== Eukaryotic translation initiation factor 4 gamma 1 (Eif4g1), Mus musculus [Q6NZJ6] (entries 1 to 281 of 562) ==

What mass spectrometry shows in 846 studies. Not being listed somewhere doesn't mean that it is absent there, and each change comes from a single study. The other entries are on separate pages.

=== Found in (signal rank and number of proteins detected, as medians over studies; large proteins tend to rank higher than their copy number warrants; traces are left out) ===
- E0771 cells  #50 of 6000 (1 study)
- B16 cells  #73 of 5600 (1 study)
- B16-F10 cells  #100 of 7400 (1 study)
- activated CD4+ T cells  #82 of 4600 (2 studies, 73 to 91)
- embryo head  #110 of 7400 (1 study)
- induced regulatory T cells  #77 of 3800 (1 study)
- spinal cord neural stem cells  #98 of 5400 (1 study)
- LLC cells  #100 of 5500 (1 study)
- Th2 cells  #130 of 7200 (2 studies, 100 to 160)
- reticulocytes  #73 of 2000 (1 study)
- ML-1 cells  #140 of 7000 (1 study)
- muscle satellite cells  #100 of 2700 (1 study)
- anterior presomitic mesoderm  #180 of 7500 (1 study)
- somites  #180 of 7500 (1 study)
- CLU177 cells  #140 of 4100 (1 study)
- posterior presomitic mesoderm  #180 of 7400 (1 study)
- spinal cord stem cell cultures  #150 of 4900 (1 study)
- lymph node T cells  #180 of 7000 (1 study)
- LM3 cells  #170 of 5800 (1 study)
- skin fibroblasts  #170 of 5400 (1 study)
- fibroblasts  #180 of 6400 (2 studies, 180 to 190)
- MEF cells  #170 of 5100 (1 study)
- MH22a cells  #190 of 6300 (1 study)
- lung tumor-derived cells  #110 of 1800 (1 study)
- head  #200 of 5800 (1 study)
- cardiac endothelial cells  #120 of 2100 (1 study)
- diaphragm  #220 of 6100 (1 study)
- MPC3 cells  #140 of 2500 (1 study)
- N9 microglia  #220 of 6300 (1 study)
- NSC-34 cells  #220 of 6300 (1 study)
- KPK cells  #170 of 3700 (1 study)
- blood progenitor cells  #270 of 8300 (1 study)
- submandibular gland  #180 of 3900 (1 study)
- lung fibroblasts  #250 of 7100 (1 study)
- Ba/F3 cells  #220 of 4900 (3 studies, 140 to 260)
- KP-1 cells  #190 of 3600 (1 study)
- CGR8 cells  #260 of 6000 (1 study)
- kidney medullary cells  #220 of 4200 (1 study)
- activated B cells  #310 of 7800 (2 studies, 220 to 400)
- pericytes  #260 of 5000 (1 study)
- neocortex  #260 of 5100 (1 study)
- pancreas  #250 of 4800 (4 studies, 44 to 470)
- C2C12 cells  #310 of 7200 (1 study)
- AML cells  #280 of 5600 (1 study)
- bone marrow inflammatory monocytes  #300 of 6700 (1 study)
- liver sinusoidal endothelial cells  #300 of 6500 (1 study)
- naive CD4+ T cells  #230 of 3500 (4 studies, 160 to 730)
- gastruloids  #280 of 5000 (1 study)
- lung tumor  #280 of 5000 (2 studies, 260 to 300)
- colon epithelium (Mus musculus with Citrobacter rodentium)  #320 of 6300 (1 study)
- cytotoxic T cells  #330 of 6600 (5 studies, 220 to 390)
- embryo  #300 of 5400 (2 studies, 190 to 420)
- NCU10K cells  #250 of 3600 (1 study)
- spermatogonia  #320 of 5900 (2 studies, 240 to 390)
- embryonic stem cells  #300 of 5000 (25 studies, middle half 230 to 560)
- muscle  #260 of 3500 (3 studies, 240 to 390)
- blastocyst  #280 of 4200 (5 studies, 170 to 390)
- TtT/GF cells  #200 of 2000 (1 study)
- lung adenocarcinoma cells  #330 of 5500 (1 study)
- Th17 cells  #310 of 4600 (2 studies, 140 to 470)
- MutuDC cells  #370 of 6400 (1 study)
- tail tendon  #230 of 2300 (1 study)
- BV-2 cells  #370 of 6000 (5 studies, 190 to 1100)
- colon epithelial cells  #330 of 4700 (5 studies, 150 to 820)
- tenocytes  #380 of 6200 (1 study)
- NIH-3T3 cells  #320 of 4300 (9 studies, middle half 260 to 370)
- embryonic fibroblasts  #340 of 4800 (26 studies, middle half 230 to 500)
- immortalized macrophages  #290 of 3400 (2 studies, 250 to 330)
- iKras PDAC cells  #350 of 5100 (1 study)
- CT26 cells  #230 of 2100 (1 study)
- lacrimal gland  #190 of 1500 (1 study)
- primary myoblasts  #360 of 5000 (2 studies, 290 to 430)
- RAW264.7 cells (Mus musculus with Streptococcus suis)  #270 of 2800 (1 study)
- activated splenocytes  #360 of 5000 (1 study)
- Hoxb8-FL cells  #260 of 2600 (1 study)
- Pfa1 cells  #330 of 4100 (1 study)
- cortical neurons (Mus musculus with West Nile virus)  #360 of 4800 (1 study)
- lens  #290 of 3100 (2 studies, 270 to 310)
- BMA3.1A7 cells  #390 of 5500 (1 study)
- immortalized bone marrow-derived macrophages  #360 of 4400 (5 studies, 170 to 560)
- spermatocytes  #460 of 7000 (1 study)
- mIMCD-3 cells  #390 of 5100 (2 studies, 320 to 470)
- paw skin  #460 of 6900 (2 studies, 440 to 490)
- preCFU-E bone marrow progenitors  #370 of 4400 (1 study)
- sublingual gland  #350 of 3900 (1 study)
- intestinal organoids  #380 of 4600 (3 studies, 360 to 610)
- lineage-negative bone marrow cells  #360 of 4000 (1 study)
- proximal colon  #440 of 5900 (1 study)
- cancer-associated fibroblasts  #430 of 5500 (1 study)
- cultured hippocampal neurons  #390 of 4400 (1 study)
- mast cells  #480 of 6600 (1 study)
- RIL-175 cells  #260 of 1900 (1 study)
- T cells  #420 of 5100 (4 studies, 270 to 870)
- neural progenitor cells  #290 of 2400 (3 studies, 280 to 420)
- T-cell blasts  #390 of 4100 (1 study)
- retinal progenitor cells  #420 of 4700 (1 study)
- distal colon  #470 of 6000 (1 study)
- bEnd.3 cells  #440 of 5300 (2 studies, 260 to 630)
- pluripotent stem cells  #520 of 7000 (1 study)
- alveolar type 2 cells  #390 of 3700 (1 study)
- J774A.1 cells  #500 of 5900 (1 study)
- CD8+ T cells  #520 of 6500 (15 studies, middle half 290 to 900)
- spleen  #520 of 6300 (12 studies, middle half 440 to 880)
- gastric epithelial cells  #440 of 4400 (1 study)
- osteoclasts  #390 of 3400 (1 study)
- Paneth cells (Mus musculus with Salmonella enterica)  #450 of 4600 (1 study)
- IMG microglial cells  #600 of 7700 (2 studies, 530 to 680)
- natural killer cells  #470 of 4600 (1 study)
- thalamus  #650 of 8800 (1 study)
- Paneth cells  #480 of 4600 (1 study)
- Neuro-2a cells  #530 of 5200 (4 studies, 340 to 2100)
- bone marrow pro/pre-B cells  #480 of 4200 (1 study)
- cardiomyocytes  #500 of 3900 (2 studies, 360 to 630)
- cortical astrocytes  #490 of 3900 (2 studies, 380 to 610)
- reprogrammed hepatocytes  #500 of 3800 (1 study)
- cortico-hippocampal neurons  #490 of 3800 (1 study)
- RAW264.7 cells  #500 of 3800 (6 studies, 260 to 730)
- morula  #330 of 1600 (3 studies, 230 to 620)
- colon (Mus musculus with Citrobacter rodentium)  #560 of 4700 (1 study)
- spleen B cells  #630 of 5900 (2 studies, 620 to 650)
- bone marrow monocytes  #530 of 4100 (1 study)
- preosteoclasts  #620 of 5600 (1 study)
- Pfa1 embryonic fibroblasts  #360 of 1900 (1 study)
- preMegE bone marrow progenitors  #540 of 4200 (1 study)
- cardiac outflow tract  #680 of 6200 (1 study)
- glomeruli  #840 of 9700 (1 study)
- peritoneal exudate cells  #590 of 4700 (1 study)
- pancreatic islets  #660 of 5700 (6 studies, 470 to 1200)
- naive CD8+ T cells  #610 of 4700 (2 studies, 580 to 630)
- cortical cultures  #460 of 2700 (2 studies, 200 to 720)
- neural stem cells  #570 of 4000 (3 studies, 310 to 580)
- AML12 cells  #580 of 4100 (3 studies, 570 to 600)
- germinal vesicle oocytes  #560 of 3800 (2 studies, 490 to 620)
- lens fiber cells  #440 of 2300 (1 study)
- liver endothelial cells  #580 of 4100 (1 study)
- Y1 cells  #530 of 3400 (1 study)
- neuroblastoma tumor  #840 of 8200 (2 studies, 500 to 1200)
- testis  #690 of 5500 (8 studies, middle half 440 to 870)
- podocytes  #690 of 5500 (2 studies, 350 to 1000)
- B cells  #730 of 6000 (3 studies, 200 to 750)
- bone marrow  #740 of 6200 (3 studies, 700 to 960)
- MII oocytes  #680 of 5200 (3 studies, 620 to 770)
- dorsal root ganglion  #840 of 7900 (3 studies, 150 to 1000)
- hepatocellular carcinoma tumor  #310 of 1100 (1 study)
- primary hepatocytes  #670 of 4900 (2 studies, 540 to 800)
- femur  #750 of 6200 (1 study)
- hepatocytes  #600 of 3900 (5 studies, 390 to 1400)
- kidney tubules  #760 of 6100 (2 studies, 750 to 780)
- late 1-cell embryo  #710 of 5200 (2 studies, 650 to 780)
- intestine  #770 of 6000 (4 studies, 330 to 900)
- cortical neurons  #700 of 4900 (9 studies, middle half 480 to 1100)
- CD4+ T cells  #780 of 6100 (9 studies, middle half 620 to 870)
- pancreatic epithelial cells  #740 of 5400 (1 study)
- forearm bone  #820 of 6400 (1 study)
- alveolar macrophages  #650 of 4000 (1 study)
- macrophages  #760 of 5500 (2 studies, 470 to 1100)
- embryonic cerebral cortex  #820 of 6200 (2 studies, 660 to 970)
- triceps brachii muscle  #470 of 2000 (1 study)
- thymus  #930 of 7800 (3 studies, 360 to 1100)
- leukemia stem cells  #820 of 6100 (2 studies, 730 to 920)
- forepaw  #620 of 3500 (1 study)
- γδT17 cells  #830 of 6100 (1 study)
- small intestine  #770 of 5200 (3 studies, 480 to 1200)
- liver  #720 of 4500 (95 studies, middle half 440 to 990)
- cortical cultures (Mus musculus with Human alphaherpesvirus 1)  #700 of 4100 (1 study)
- GT1-7 cells  #660 of 3700 (1 study)
- pancreatic cancer organoids  #780 of 5100 (1 study)
- pelvis  #860 of 6100 (1 study)
- left atrium  #810 of 5300 (2 studies, 560 to 1100)
- spinal cord macrophages  #1000 of 8400 (1 study)
- rectus femoris muscle  #590 of 2700 (1 study)
- blood basophils  #690 of 3700 (1 study)
- primary neurons  #1100 of 9200 (1 study)
- pulmonary artery smooth muscle cells  #540 of 2200 (1 study)
- midbrain  #820 of 5100 (1 study)
- hippocampal neurons  #990 of 7300 (2 studies, 680 to 1300)
- metaphase II oocytes  #470 of 1600 (1 study)
- pancreatic cancer cells  #980 of 7100 (1 study)
- right atrium  #870 of 5500 (2 studies, 660 to 1100)
- cecum  #760 of 4200 (1 study)
- forebrain  #820 of 4700 (2 studies, 570 to 1100)
- forebrain excitatory neurons  #830 of 4700 (1 study)
- small cell lung cancer cells  #920 of 5700 (1 study)
- peritoneal mast cells  #840 of 4700 (1 study)
- Hoxb8 progenitor cells  #840 of 4800 (1 study)
- back skin  #740 of 3600 (1 study)
- cultured microglia  #1000 of 7000 (1 study)
- inhibitory forebrain neurons  #760 of 3800 (1 study)
- stomach  #1100 of 7700 (3 studies, 1100 to 1200)
- oocytes  #560 of 2000 (8 studies, middle half 440 to 600)
- gastrocnemius muscle  #690 of 3100 (6 studies, 490 to 1000)
- bone marrow neutrophils  #780 of 3700 (4 studies, 330 to 1400)
- extensor digitorum longus muscle  #520 of 1600 (1 study)
- skeletal muscle  #730 of 3300 (15 studies, middle half 340 to 910)
- hepatoma cells  #1200 of 8600 (1 study)
- bone marrow-derived macrophages  #770 of 3600 (13 studies, middle half 370 to 920)
- gonadal white adipocytes  #1100 of 7600 (1 study)
- jejunum  #880 of 4500 (4 studies, 400 to 1500)
- colon crypt stem cells  #520 of 1600 (1 study)
- MIN6 cells  #990 of 5600 (2 studies, 330 to 1700)
- colon  #760 of 3300 (12 studies, middle half 580 to 1000)
- muscle-tendon junction  #780 of 3400 (1 study)
- hematopoietic progenitor cells  #1100 of 6600 (1 study)
- ovary  #1100 of 6900 (2 studies, 740 to 1500)
- colonic mucus  #520 of 1500 (1 study)
- full-grown oocytes  #760 of 3200 (2 studies, 740 to 780)
- mixed forebrain culture  #770 of 3300 (1 study)
- 1-cell embryo  #600 of 2000 (2 studies, 480 to 720)
- aortic arch  #600 of 1900 (2 studies, 360 to 840)
- heart left ventricle  #740 of 2900 (7 studies, 280 to 1500)
- ear dermis  #610 of 2000 (1 study)
- calvaria  #930 of 4600 (1 study)
- thoracic aorta  #1200 of 7900 (1 study)
- colon absorptive progenitor cells  #560 of 1600 (1 study)
- calvarial osteoblasts  #970 of 4800 (1 study)
- cortex  #900 of 4200 (3 studies, 510 to 1200)
- synovial fluid cells  #780 of 3100 (1 study)
- adipose tissue  #1100 of 6500 (1 study)
- late 2-cell embryo  #1000 of 5200 (2 studies, 960 to 1100)
- 8-cell embryo  #630 of 1900 (4 studies, 540 to 800)
- C2C12 myotubes  #880 of 3700 (4 studies, 740 to 1000)
- heart  #890 of 3700 (32 studies, middle half 590 to 1300)
- Hoxb8-derived macrophages  #960 of 4300 (1 study)
- brown adipose tissue  #970 of 4300 (11 studies, middle half 660 to 1200)
- pre-B cells  #800 of 3000 (2 studies, 260 to 1300)
- left ventricle  #1000 of 4800 (5 studies, 590 to 1400)
- prefrontal cortex  #1100 of 5100 (3 studies, 930 to 1200)
- right ventricle  #1000 of 4900 (3 studies, 640 to 1300)
- skin  #760 of 2600 (4 studies, 600 to 970)
- colon secretory progenitor cells  #500 of 1100 (1 study)
- round spermatids  #1200 of 6100 (2 studies)
- LSK hematopoietic stem and progenitor cells  #590 of 1500 (1 study)
- muscle stem cells  #1200 of 5900 (2 studies, 410 to 1900)
- marginal zone B cells  #1100 of 4900 (1 study)
- splenic marginal zone B cells  #1100 of 4900 (1 study)
- flexor digitorum brevis muscle  #620 of 1700 (1 study)
- peritoneal macrophages  #1300 of 6800 (1 study)
- mini-oocytes  #1200 of 6000 (1 study)
- dorsal root ganglion macrophages  #660 of 1900 (1 study)
- nucleus pulposus  #1000 of 4300 (1 study)
- activated T cells  #730 of 2300 (1 study)
- fetal liver HSPCs  #950 of 3800 (1 study)
- blood myeloid cells  #1200 of 6000 (1 study)
- kidney abscess (Mus musculus with Staphylococcus aureus)  #720 of 2100 (1 study)
- subcutaneous adipose tissue  #1200 of 6200 (2 studies, 940 to 1500)
- large intestine  #1300 of 7300 (1 study)
- hippocampal slice culture  #660 of 1800 (1 study)
- cortical projection neurons  #600 of 1400 (1 study)
- lung  #1100 of 5000 (20 studies, middle half 910 to 1300)
- soleus muscle  #1000 of 4200 (7 studies, 660 to 1500)
- sciatic nerve  #1200 of 5500 (6 studies, 550 to 2100)
- nucleus accumbens  #1200 of 5400 (1 study)
- mammary tumor cells  #850 of 2800 (2 studies, 180 to 1500)
- bone marrow-derived dendritic cells  #870 of 2900 (2 studies, 840 to 910)
- gonadal adipose tissue  #1300 of 6400 (1 study)
- striatum  #1200 of 5400 (8 studies, middle half 960 to 1700)
- abscess interface (Mus musculus with Staphylococcus aureus)  #760 of 2200 (1 study)
- monocytic MDSCs  #710 of 1900 (1 study)
- brain  #1100 of 4700 (42 studies, middle half 740 to 1500)
- visceral adipose tissue  #1300 of 6300 (2 studies, 980 to 1700)
- bone marrow-derived dendritic cells (Mus musculus with Murine coronavirus)  #840 of 2600 (1 study)
- cerebral cortex  #1100 of 4500 (15 studies, middle half 780 to 1400)
- glomerular endothelial cells  #1100 of 4000 (1 study)
- hippocampal CA pyramidal cell layer  #1000 of 3800 (1 study)
- colon enterocytes  #650 of 1500 (1 study)
- oocytes and preimplantation embryos  #860 of 2600 (1 study)
- epididymal white adipose tissue  #1200 of 4800 (5 studies, 320 to 2300)
- hypothalamus  #1300 of 6000 (7 studies, 590 to 2000)
- kidney  #1200 of 5100 (23 studies, middle half 830 to 1500)
- cortical thymic epithelial cells  #930 of 2900 (1 study)
- small intestine epithelium  #1100 of 4200 (2 studies, 900 to 1300)
- back skin dermis  #750 of 1900 (1 study)
- 3T3-L1 adipocytes  #950 of 3000 (1 study)
- bone marrow-derived macrophages (Mus musculus with Mycobacterium avium)  #800 of 2100 (1 study)
- cornea  #590 of 1100 (1 study)
- medial prefrontal cortex  #870 of 2400 (1 study)
- tibialis anterior muscle  #780 of 1900 (4 studies, 560 to 960)
- ileum  #710 of 1600 (3 studies, 410 to 740)
- ventral tegmental area  #1000 of 3200 (1 study)
- colon tuft cells  #520 of 830 (1 study)
- granulosa cells  #1000 of 3200 (1 study)